**Tnfsf4 (Tumor necrosis factor ligand superfamily member 4) in Mus musculus**

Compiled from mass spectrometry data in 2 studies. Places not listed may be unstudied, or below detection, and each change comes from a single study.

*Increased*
• CD3/CD28 activation for 24 h vs non-stimulated, empty vector, in primary CD4+ T cells from mice transduced with an empty vector: 2.9-fold (n=4)
• CD3/CD28 activation for 48 h vs non-stimulated, empty vector, in primary CD4+ T cells from mice transduced with an empty vector: 4-fold (n=4)

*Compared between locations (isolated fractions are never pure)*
• exosomes vs parental cell lysate, in Mus musculus T-cell blasts: 6.5-fold higher (n=3)
• exosomes vs parental cell lysate, in Mus musculus T-cell blasts: 11-fold higher (n=3)